GATD1 (Glutamine amidotransferase-like class 1 domain-containing protein 1) in Equus caballus

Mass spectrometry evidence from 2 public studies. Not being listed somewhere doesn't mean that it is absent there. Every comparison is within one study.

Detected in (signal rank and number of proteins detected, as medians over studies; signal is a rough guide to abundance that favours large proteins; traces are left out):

- right atrium [#480 of 3000 (1 study)]
- left atrium [#490 of 3100 (1 study)]
- left ventricle [#610 of 2700 (1 study)]
- common digital extensor tendon [#2500 of 3800 (1 study)]
- superficial digital flexor tendon [#3100 of 4600 (1 study)]

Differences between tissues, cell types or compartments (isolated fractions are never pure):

- Equus caballus | superficial digital flexor tendon vs common digital extensor tendon | 1.6x lower (n=19)